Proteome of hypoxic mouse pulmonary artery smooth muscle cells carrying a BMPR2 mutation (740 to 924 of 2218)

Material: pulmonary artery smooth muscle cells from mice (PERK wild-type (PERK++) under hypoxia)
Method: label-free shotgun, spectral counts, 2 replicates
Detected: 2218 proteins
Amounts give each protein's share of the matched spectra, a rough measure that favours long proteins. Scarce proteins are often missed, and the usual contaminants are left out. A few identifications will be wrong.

{"gene": "C4b", "protein_name": "Complement C4-B", "share (ppm)": 290}
{"gene": "Prpf19", "protein_name": "Pre-mRNA-processing factor 19", "share (ppm)": 290}
{"gene": "Eif2s3x", "protein_name": "Eukaryotic translation initiation factor 2 subunit 3, X-linked", "share (ppm)": 290}
{"gene": "Psmc1", "protein_name": "26S proteasome regulatory subunit 4", "share (ppm)": 290}
{"gene": "Mars1", "protein_name": "Methionine--tRNA ligase, cytoplasmic", "share (ppm)": 290}
{"gene": "Septin11", "protein_name": "Septin-11", "share (ppm)": 290}
{"gene": "Tmod3", "protein_name": "Tropomodulin-3", "share (ppm)": 290}
{"gene": "Srsf3", "protein_name": "Serine/arginine-rich splicing factor 3", "share (ppm)": 290}
{"gene": "Atp1b1", "protein_name": "Sodium/potassium-transporting ATPase subunit beta-1", "share (ppm)": 290}
{"gene": "Pitrm1", "protein_name": "Presequence protease, mitochondrial", "share (ppm)": 290}
{"gene": "Psma7", "protein_name": "Proteasome subunit alpha type-7", "share (ppm)": 290}
{"gene": "Vamp8", "protein_name": "Vesicle-associated membrane protein 8", "share (ppm)": 290}
{"gene": "Serbp1", "protein_name": "SERPINE1 mRNA-binding protein 1", "share (ppm)": 290}
{"gene": "Rtn3", "protein_name": "Reticulon-3", "share (ppm)": 290}
{"gene": "Psmd14", "protein_name": "26S proteasome non-ATPase regulatory subunit 14", "share (ppm)": 290}
{"gene": "Ywhah", "protein_name": "14-3-3 protein eta", "share (ppm)": 290}
{"gene": "Rpl35", "protein_name": "Large ribosomal subunit protein uL29", "share (ppm)": 290}
{"gene": "Flot2", "protein_name": "Flotillin-2", "share (ppm)": 290}
{"gene": "Ugp2", "protein_name": "UTP--glucose-1-phosphate uridylyltransferase", "share (ppm)": 280}
{"gene": "Psmd5", "protein_name": "26S proteasome non-ATPase regulatory subunit 5", "share (ppm)": 280}
{"gene": "Cox6c", "protein_name": "Cytochrome c oxidase subunit 6C", "share (ppm)": 280}
{"gene": "Nsf", "protein_name": "Vesicle-fusing ATPase", "share (ppm)": 280}
{"gene": "Hadh", "protein_name": "Hydroxyacyl-coenzyme A dehydrogenase, mitochondrial", "share (ppm)": 280}
{"gene": "Adam9", "protein_name": "Disintegrin and metalloproteinase domain-containing protein 9", "share (ppm)": 280}
{"gene": "Csrp2", "protein_name": "Cysteine and glycine-rich protein 2", "share (ppm)": 280}
{"gene": "Arf1", "protein_name": "ADP-ribosylation factor 1", "share (ppm)": 280}
{"gene": "Bax", "protein_name": "Apoptosis regulator BAX", "share (ppm)": 280}
{"gene": "Eif2s1", "protein_name": "Eukaryotic translation initiation factor 2 subunit 1", "share (ppm)": 280}
{"gene": "Agps", "protein_name": "Alkyldihydroxyacetonephosphate synthase, peroxisomal", "share (ppm)": 280}
{"gene": "Rab8a", "protein_name": "Ras-related protein Rab-8A", "share (ppm)": 280}
{"gene": "Hmox2", "protein_name": "Heme oxygenase 2", "share (ppm)": 280}
{"gene": "Alpl", "protein_name": "Alkaline phosphatase, tissue-nonspecific isozyme", "share (ppm)": 280}
{"gene": "Cemip", "protein_name": "Cell migration-inducing and hyaluronan-binding protein", "share (ppm)": 280}
{"gene": "Psmd11", "protein_name": "26S proteasome non-ATPase regulatory subunit 11", "share (ppm)": 280}
{"gene": "Ilvbl", "protein_name": "2-hydroxyacyl-CoA lyase 2", "share (ppm)": 280}
{"gene": "Slc25a10", "protein_name": "Mitochondrial dicarboxylate carrier", "share (ppm)": 280}
{"gene": "Prkar1a", "protein_name": "cAMP-dependent protein kinase type I-alpha regulatory subunit", "share (ppm)": 280}
{"gene": "Adpgk", "protein_name": "ADP-dependent glucokinase", "share (ppm)": 280}
{"gene": "Aldh1l2", "protein_name": "Mitochondrial 10-formyltetrahydrofolate dehydrogenase", "share (ppm)": 280}
{"gene": "Itgb5", "protein_name": "Integrin beta-5", "share (ppm)": 280}
{"gene": "Eif3c", "protein_name": "Eukaryotic translation initiation factor 3 subunit C", "share (ppm)": 270}
{"gene": "Farp1", "protein_name": "FERM, ARHGEF and pleckstrin domain-containing protein 1", "share (ppm)": 270}
{"gene": "Ak1", "protein_name": "Adenylate kinase isoenzyme 1", "share (ppm)": 270}
{"gene": "Pls3", "protein_name": "Plastin-3", "share (ppm)": 270}
{"gene": "Ctsa", "protein_name": "Lysosomal protective protein", "share (ppm)": 270}
{"gene": "Abcd3", "protein_name": "ATP-binding cassette sub-family D member 3", "share (ppm)": 270}
{"gene": "Col4a2", "protein_name": "Collagen alpha-2(IV) chain", "share (ppm)": 270}
{"gene": "Rps23", "protein_name": "Small ribosomal subunit protein uS12", "share (ppm)": 270}
{"gene": "Tfrc", "protein_name": "Transferrin receptor protein 1", "share (ppm)": 270}
{"gene": "Ruvbl2", "protein_name": "RuvB-like 2", "share (ppm)": 270}
{"gene": "Farsa", "protein_name": "Phenylalanine--tRNA ligase alpha subunit", "share (ppm)": 270}
{"gene": "Acadsb", "protein_name": "Short/branched chain specific acyl-CoA dehydrogenase, mitochondrial", "share (ppm)": 270}
{"gene": "Osmr", "protein_name": "Oncostatin-M-specific receptor subunit beta", "share (ppm)": 270}
{"gene": "Uqcrb", "protein_name": "Cytochrome b-c1 complex subunit 7", "share (ppm)": 270}
{"gene": "Lnpep", "protein_name": "Leucyl-cystinyl aminopeptidase", "share (ppm)": 270}
{"gene": "Ahcyl1", "protein_name": "S-adenosylhomocysteine hydrolase-like protein 1", "share (ppm)": 270}
{"gene": "Naca", "protein_name": "Nascent polypeptide-associated complex subunit alpha, muscle-specific form", "share (ppm)": 270}
{"gene": "Gna13", "protein_name": "Guanine nucleotide-binding protein subunit alpha-13", "share (ppm)": 270}
{"gene": "Spcs2", "protein_name": "Signal peptidase complex subunit 2", "share (ppm)": 270}
{"gene": "Mthfd1", "protein_name": "C-1-tetrahydrofolate synthase, cytoplasmic", "share (ppm)": 270}
{"gene": "Aldh6a1", "protein_name": "Methylmalonate-semialdehyde/malonate-semialdehyde dehydrogenase [acylating], mitochondrial", "share (ppm)": 270}
{"gene": "Psmb4", "protein_name": "Proteasome subunit beta type-4", "share (ppm)": 270}
{"gene": "Grpel1", "protein_name": "GrpE protein homolog 1, mitochondrial", "share (ppm)": 260}
{"gene": "Tmed5", "protein_name": "Transmembrane emp24 domain-containing protein 5", "share (ppm)": 260}
{"gene": "Cd47", "protein_name": "Leukocyte surface antigen CD47", "share (ppm)": 260}
{"gene": "Cnpy4", "protein_name": "Protein canopy homolog 4", "share (ppm)": 260}
{"gene": "Pycr2", "protein_name": "Pyrroline-5-carboxylate reductase 2", "share (ppm)": 260}
{"gene": "Cnpy2", "protein_name": "Protein canopy homolog 2", "share (ppm)": 260}
{"gene": "Reep5", "protein_name": "Receptor expression-enhancing protein 5", "share (ppm)": 260}
{"gene": "Tpp2", "protein_name": "Tripeptidyl-peptidase 2", "share (ppm)": 260}
{"gene": "Fech", "protein_name": "Ferrochelatase, mitochondrial", "share (ppm)": 260}
{"gene": "Sec31a", "protein_name": "Protein transport protein Sec31A", "share (ppm)": 260}
{"gene": "Gfpt2", "protein_name": "Glutamine--fructose-6-phosphate aminotransferase [isomerizing] 2", "share (ppm)": 260}
{"gene": "Epb41l2", "protein_name": "Band 4.1-like protein 2", "share (ppm)": 260}
{"gene": "Axl", "protein_name": "Tyrosine-protein kinase receptor UFO", "share (ppm)": 260}
{"gene": "Gstm2", "protein_name": "Glutathione S-transferase Mu 2", "share (ppm)": 260}
{"gene": "Prdx4", "protein_name": "Peroxiredoxin-4", "share (ppm)": 260}
{"gene": "Sec23a", "protein_name": "Protein transport protein Sec23A", "share (ppm)": 260}
{"gene": "Coro1b", "protein_name": "Coronin-1B", "share (ppm)": 250}
{"gene": "H2az1", "protein_name": "Histone H2A.Z", "share (ppm)": 250}
{"gene": "Psmb6", "protein_name": "Proteasome subunit beta type-6", "share (ppm)": 250}
{"gene": "Dnpep", "protein_name": "Aspartyl aminopeptidase", "share (ppm)": 250}
{"gene": "Farsb", "protein_name": "Phenylalanine--tRNA ligase beta subunit", "share (ppm)": 250}
{"gene": "Mrc2", "protein_name": "C-type mannose receptor 2", "share (ppm)": 250}
{"gene": "Psmb7", "protein_name": "Proteasome subunit beta type-7", "share (ppm)": 250}
{"gene": "Lamtor5", "protein_name": "Ragulator complex protein LAMTOR5", "share (ppm)": 250}
{"gene": "Dnajb11", "protein_name": "DnaJ homolog subfamily B member 11", "share (ppm)": 250}
{"gene": "Ndufa12", "protein_name": "NADH dehydrogenase [ubiquinone] 1 alpha subcomplex subunit 12", "share (ppm)": 250}
{"gene": "Letm1", "protein_name": "Mitochondrial proton/calcium exchanger protein", "share (ppm)": 250}
{"gene": "Txndc12", "protein_name": "Thioredoxin domain-containing protein 12", "share (ppm)": 250}
{"gene": "Psmd7", "protein_name": "26S proteasome non-ATPase regulatory subunit 7", "share (ppm)": 250}
{"gene": "Tmtc3", "protein_name": "Protein O-mannosyl-transferase TMTC3", "share (ppm)": 250}
{"gene": "Rpl32", "protein_name": "Large ribosomal subunit protein eL32", "share (ppm)": 250}
{"gene": "Tnks1bp1", "protein_name": "182 kDa tankyrase-1-binding protein", "share (ppm)": 250}
{"gene": "Rps28", "protein_name": "Small ribosomal subunit protein eS28", "share (ppm)": 250}
{"gene": "Tpt1", "protein_name": "Translationally-controlled tumor protein", "share (ppm)": 250}
{"gene": "Rps25", "protein_name": "Small ribosomal subunit protein eS25", "share (ppm)": 250}
{"gene": "Psmb1", "protein_name": "Proteasome subunit beta type-1", "share (ppm)": 250}
{"gene": "Copb1", "protein_name": "Coatomer subunit beta", "share (ppm)": 250}
{"gene": "Eif3b", "protein_name": "Eukaryotic translation initiation factor 3 subunit B", "share (ppm)": 250}
{"gene": "Txnl1", "protein_name": "Thioredoxin-like protein 1", "share (ppm)": 250}
{"gene": "Apmap", "protein_name": "Adipocyte plasma membrane-associated protein", "share (ppm)": 250}
{"gene": "Sema3c", "protein_name": "Semaphorin-3C", "share (ppm)": 250}
{"gene": "Mme", "protein_name": "Neprilysin", "share (ppm)": 240}
{"gene": "Aldh4a1", "protein_name": "Delta-1-pyrroline-5-carboxylate dehydrogenase, mitochondrial", "share (ppm)": 240}
{"gene": "Crtap", "protein_name": "Cartilage-associated protein", "share (ppm)": 240}
{"gene": "Cox5b", "protein_name": "Cytochrome c oxidase subunit 5B, mitochondrial", "share (ppm)": 240}
{"gene": "Rcn1", "protein_name": "Reticulocalbin-1", "share (ppm)": 240}
{"gene": "Crip2", "protein_name": "Cysteine-rich protein 2", "share (ppm)": 240}
{"gene": "Eif3i", "protein_name": "Eukaryotic translation initiation factor 3 subunit I", "share (ppm)": 240}
{"gene": "Cpne3", "protein_name": "Copine-3", "share (ppm)": 240}
{"gene": "Tmed7", "protein_name": "Transmembrane emp24 domain-containing protein 7", "share (ppm)": 240}
{"gene": "Pcbp2", "protein_name": "Poly(rC)-binding protein 2", "share (ppm)": 240}
{"gene": "Praf2", "protein_name": "PRA1 family protein 2", "share (ppm)": 240}
{"gene": "Fis1", "protein_name": "Mitochondrial fission 1 protein", "share (ppm)": 240}
{"gene": "Snrpd1", "protein_name": "Small nuclear ribonucleoprotein Sm D1", "share (ppm)": 240}
{"gene": "Rpl36", "protein_name": "Large ribosomal subunit protein eL36", "share (ppm)": 240}
{"gene": "Sar1a", "protein_name": "Small COPII coat GTPase SAR1A", "share (ppm)": 240}
{"gene": "Caprin1", "protein_name": "Caprin-1", "share (ppm)": 240}
{"gene": "Tpm2", "protein_name": "Tropomyosin beta chain", "share (ppm)": 240}
{"gene": "Adh5", "protein_name": "Alcohol dehydrogenase class-3", "share (ppm)": 240}
{"gene": "Calcoco1", "protein_name": "Calcium-binding and coiled-coil domain-containing protein 1", "share (ppm)": 240}
{"gene": "Arhgap1", "protein_name": "Rho GTPase-activating protein 1", "share (ppm)": 240}
{"gene": "Fkbp1a", "protein_name": "Peptidyl-prolyl cis-trans isomerase FKBP1A", "share (ppm)": 240}
{"gene": "Sf3b1", "protein_name": "Splicing factor 3B subunit 1", "share (ppm)": 240}
{"gene": "Rpl35a", "protein_name": "Large ribosomal subunit protein eL33", "share (ppm)": 240}
{"gene": "Enpep", "protein_name": "Glutamyl aminopeptidase", "share (ppm)": 240}
{"gene": "Fgfr1", "protein_name": "Fibroblast growth factor receptor 1", "share (ppm)": 230}
{"gene": "Aacs", "protein_name": "Acetoacetyl-CoA synthetase", "share (ppm)": 230}
{"gene": "Creld1", "protein_name": "Protein disulfide isomerase Creld1", "share (ppm)": 230}
{"gene": "Cavin1", "protein_name": "Caveolae-associated protein 1", "share (ppm)": 230}
{"gene": "Tomm70", "protein_name": "Mitochondrial import receptor subunit TOM70", "share (ppm)": 230}
{"gene": "H1-3", "protein_name": "Histone H1.3", "share (ppm)": 230}
{"gene": "Aldh1a1", "protein_name": "Aldehyde dehydrogenase 1A1", "share (ppm)": 230}
{"gene": "Naxd", "protein_name": "ATP-dependent (S)-NAD(P)H-hydrate dehydratase", "share (ppm)": 230}
{"gene": "Atp6v1c1", "protein_name": "V-type proton ATPase subunit C 1", "share (ppm)": 230}
{"gene": "Cope", "protein_name": "Coatomer subunit epsilon", "share (ppm)": 230}
{"gene": "Eftud2", "protein_name": "116 kDa U5 small nuclear ribonucleoprotein component", "share (ppm)": 230}
{"gene": "Syncrip", "protein_name": "Heterogeneous nuclear ribonucleoprotein Q", "share (ppm)": 230}
{"gene": "Tax1bp1", "protein_name": "Tax1-binding protein 1 homolog", "share (ppm)": 230}
{"gene": "Vwa5a", "protein_name": "von Willebrand factor A domain-containing protein 5A", "share (ppm)": 230}
{"gene": "Kgd4", "protein_name": "Alpha-ketoglutarate dehydrogenase component 4", "share (ppm)": 230}
{"gene": "Acad9", "protein_name": "Complex I assembly factor ACAD9, mitochondrial", "share (ppm)": 230}
{"gene": "Tomm40", "protein_name": "Mitochondrial import receptor subunit TOM40 homolog", "share (ppm)": 230}
{"gene": "Akr1b8", "protein_name": "Aldose reductase-related protein 2", "share (ppm)": 230}
{"gene": "Uchl1", "protein_name": "Ubiquitin carboxyl-terminal hydrolase isozyme L1", "share (ppm)": 230}
{"gene": "Ap2a1", "protein_name": "AP-2 complex subunit alpha-1", "share (ppm)": 230}
{"gene": "Nap1l4", "protein_name": "Nucleosome assembly protein 1-like 4", "share (ppm)": 230}
{"gene": "Ndufb10", "protein_name": "NADH dehydrogenase [ubiquinone] 1 beta subcomplex subunit 10", "share (ppm)": 220}
{"gene": "Cyfip1", "protein_name": "Cytoplasmic FMR1-interacting protein 1", "share (ppm)": 220}
{"gene": "Rps29", "protein_name": "Small ribosomal subunit protein uS14", "share (ppm)": 220}
{"gene": "Erh", "protein_name": "Enhancer of rudimentary homolog", "share (ppm)": 220}
{"gene": "Snrnp200", "protein_name": "U5 small nuclear ribonucleoprotein 200 kDa helicase", "share (ppm)": 220}
{"gene": "Pdlim5", "protein_name": "PDZ and LIM domain protein 5", "share (ppm)": 220}
{"gene": "Tgfbr2", "protein_name": "TGF-beta receptor type-2", "share (ppm)": 220}
{"gene": "Wfs1", "protein_name": "Wolframin", "share (ppm)": 220}
{"gene": "Rbm14", "protein_name": "RNA-binding protein 14", "share (ppm)": 220}
{"gene": "Timp3", "protein_name": "Metalloproteinase inhibitor 3", "share (ppm)": 220}
{"gene": "Itih3", "protein_name": "Inter-alpha-trypsin inhibitor heavy chain H3", "share (ppm)": 220}
{"gene": "Sec61a1", "protein_name": "Protein transport protein Sec61 subunit alpha isoform 1", "share (ppm)": 220}
{"gene": "Tm9sf4", "protein_name": "Transmembrane 9 superfamily member 4", "share (ppm)": 220}
{"gene": "Thrap3", "protein_name": "Thyroid hormone receptor-associated protein 3", "share (ppm)": 220}
{"gene": "Me2", "protein_name": "NAD-dependent malic enzyme, mitochondrial", "share (ppm)": 220}
{"gene": "Sptlc2", "protein_name": "Serine palmitoyltransferase 2", "share (ppm)": 220}
{"gene": "Mpeg1", "protein_name": "Macrophage-expressed gene 1 protein", "share (ppm)": 220}
{"gene": "Pi4k2a", "protein_name": "Phosphatidylinositol 4-kinase type 2-alpha", "share (ppm)": 220}
{"gene": "Arl6ip5", "protein_name": "PRA1 family protein 3", "share (ppm)": 220}
{"gene": "Ppp2ca", "protein_name": "Serine/threonine-protein phosphatase 2A catalytic subunit alpha isoform", "share (ppm)": 220}
{"gene": "Stx7", "protein_name": "Syntaxin-7", "share (ppm)": 220}
{"gene": "Dnajc3", "protein_name": "DnaJ homolog subfamily C member 3", "share (ppm)": 220}
{"gene": "Rpl34", "protein_name": "Large ribosomal subunit protein eL34", "share (ppm)": 210}
{"gene": "Tuba1a", "protein_name": "Tubulin alpha-1A chain", "share (ppm)": 210}
{"gene": "F3", "protein_name": "Tissue factor", "share (ppm)": 210}
{"gene": "Gyg1", "protein_name": "Glycogenin-1", "share (ppm)": 210}
{"gene": "Nptn", "protein_name": "Neuroplastin", "share (ppm)": 210}
{"gene": "Col5a2", "protein_name": "Collagen alpha-2(V) chain", "share (ppm)": 210}
{"gene": "Ppic", "protein_name": "Peptidyl-prolyl cis-trans isomerase C", "share (ppm)": 210}
{"gene": "Acot13", "protein_name": "Acyl-coenzyme A thioesterase 13", "share (ppm)": 210}
{"gene": "Gnai3", "protein_name": "Guanine nucleotide-binding protein G(i) subunit alpha-3", "share (ppm)": 210}
{"gene": "Ifitm2", "protein_name": "Interferon-induced transmembrane protein 2", "share (ppm)": 210}
{"gene": "Ccdc47", "protein_name": "PAT complex subunit CCDC47", "share (ppm)": 210}
{"gene": "Etf1", "protein_name": "Eukaryotic peptide chain release factor subunit 1", "share (ppm)": 210}
{"gene": "Snrpd3", "protein_name": "Small nuclear ribonucleoprotein Sm D3", "share (ppm)": 210}
{"gene": "Ruvbl1", "protein_name": "RuvB-like 1", "share (ppm)": 210}
{"gene": "Vps35", "protein_name": "Vacuolar protein sorting-associated protein 35", "share (ppm)": 210}